## RNA pseudouridylate synthase domain-containing protein 1 (Rpusd1) in Mus musculus

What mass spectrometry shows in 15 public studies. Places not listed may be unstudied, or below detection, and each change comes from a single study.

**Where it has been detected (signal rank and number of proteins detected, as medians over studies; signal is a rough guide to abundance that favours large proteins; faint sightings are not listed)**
  immortalized bone marrow-derived macrophages | #3500 of 5100 (1 study)
  spermatogonia | #4700 of 7300 (1 study)
  embryonic fibroblasts | #5000 of 7900 (2 studies, 4200 to 5800)
  testis | #5700 of 8600 (1 study)
  brain | #7100 of 11000 (1 study)

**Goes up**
  decellularized extracellular matrix of colon from mice; DSS colitis day 10 vs healthy: 1.8-fold (n=5)
  mouse MBEC4 brain microvascular endothelial cells; low arginine vs normal arginine medium, both with DMSO: 1.6-fold (n=3)

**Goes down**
  splenic CD23+ B cells from mice, purified and stimulated in vitro; TLR9 ligand added vs none, in wild-type B cells stimulated with anti-IgM and anti-CD40: 1.6-fold (n=4)
  splenic CD23+ B cells from mice, purified and stimulated in vitro; TLR9 ligand added vs none, in Rock1 knockout B cells stimulated with anti-IgM and anti-CD40: 1.6-fold (n=4)
  mouse embryonic fibroblasts and early iPSC colonies during reprogramming with Yamanaka factors; CYLD-deficient vs wild-type, day 3 of reprogramming: 2.2-fold (n=3)
  mouse embryonic fibroblasts and early iPSC colonies during reprogramming with Yamanaka factors; CYLD-deficient vs wild-type, day 4 of reprogramming: 1.7-fold (n=3)
  immortalized mouse embryonic fibroblasts; Clpp knockout vs control, both with non-targeting siRNA: quantified only in control (n=3)
  cultured primary mouse mast cells; IgE and IL-33 vs untreated: quantified only in untreated (n=4)
  cultured primary mouse mast cells; IL-4 and IL-33 vs untreated: quantified only in untreated (n=4)
  cultured primary mouse mast cells; IgE, IL-4 and IL-33 vs untreated: quantified only in untreated (n=4)
  RAW264.7-Dox-Cas9 mouse macrophage cells with Cas9 induced by doxycycline; LPS vs untreated, in ROSA control knockout cells: 1.6-fold (n=3)
  sorted male germ cells from mouse testis; zygotene vs leptotene spermatocytes: 2.7-fold (n=3)

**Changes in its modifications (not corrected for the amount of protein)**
  S271 phosphorylation (Q8VCZ8): mouse Ba/F3 pro-B cells expressing JAK2; EPO vs untreated, wild-type JAK2: 1.7-fold higher (n=4)
  S271 phosphorylation (Q8VCZ8): ULK1/ULK2 double knockout mouse embryonic fibroblasts; HBSS starvation (1 h) vs fed DMEM, in ULK1-re-expressing cells: 1.6-fold higher (n=5)